Mytilus galloprovincialis MGAL_10B075948 (Propionyl-CoA carboxylase beta chain, mitochondrial)

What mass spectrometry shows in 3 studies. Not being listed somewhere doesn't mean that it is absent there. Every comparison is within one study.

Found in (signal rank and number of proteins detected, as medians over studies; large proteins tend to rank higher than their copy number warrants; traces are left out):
* oocytes  rank 320 of 2700 (1 study)
* gill  rank 670 of 3600 (1 study)
* hemocytes  rank 660 of 1100 (1 study)